## VPS16 (Vacuolar protein sorting-associated protein 16 homolog) in Gallus gallus

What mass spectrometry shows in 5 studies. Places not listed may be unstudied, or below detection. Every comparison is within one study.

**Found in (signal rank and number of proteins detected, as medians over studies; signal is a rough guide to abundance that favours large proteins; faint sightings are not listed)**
brain; no. 1800 of 6300 (1 study)
midbrain; no. 2400 of 5800 (1 study)
DT40 cells; no. 2700 of 6100 (1 study)
chondrogenic micromass culture; no. 3000 of 5900 (1 study)
bursa of Fabricius (Gallus gallus with Reticuloendotheliosis virus); no. 3400 of 5600 (1 study)